## 9-cis-Retinoic acid

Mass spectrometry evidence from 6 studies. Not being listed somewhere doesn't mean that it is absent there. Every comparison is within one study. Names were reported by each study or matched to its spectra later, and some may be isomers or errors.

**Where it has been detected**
- head (Drosophila melanogaster)	1 study
- blood plasma (Homo sapiens)	1 study
- thyroid (Homo sapiens)	1 study
- amniotic fluid (Homo sapiens)	1 study
- feces (Mus musculus)	1 study
- feces (microbial community with Homo sapiens)	1 study
- stool culture (microbial community)	1 study

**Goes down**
- Hürthle cell tumor vs normal thyroid [oncocytic (Hürthle cell) thyroid tumor tissue from people vs normal thyroid tissue from people]: 2.2x (n=18)